Title: Os07g0597100 Os07g0597100 protein in Oryza sativa

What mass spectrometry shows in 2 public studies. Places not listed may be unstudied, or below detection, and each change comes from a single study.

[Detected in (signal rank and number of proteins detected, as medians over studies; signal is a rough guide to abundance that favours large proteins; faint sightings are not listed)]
* shoot  no. 1600 of 4300 (1 study)
* seedling  no. 1600 of 4200 (1 study)
* shoot (Oryza sativa with Rhizoctonia solani)  no. 1800 of 4300 (1 study)

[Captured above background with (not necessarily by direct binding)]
* pull-down from GPX1-overexpressing line vs wild type — pull-downs from native extracts of 2-week-old rice seedlings — 4.9× (n=3)